## Bos taurus PATJ (PATJ crumbs cell polarity complex component)

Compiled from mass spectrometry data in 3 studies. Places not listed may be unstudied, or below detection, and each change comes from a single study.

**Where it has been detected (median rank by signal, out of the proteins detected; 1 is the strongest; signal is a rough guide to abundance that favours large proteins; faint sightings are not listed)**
  blastocyst: no. 660 of 2000 (1 study)
  8-12 cell embryo: no. 870 of 1600 (1 study)
  embryo: no. 930 of 1700 (1 study)
  4-6 cell embryo: no. 930 of 1600 (1 study)
  kidney: no. 2100 of 5200 (1 study)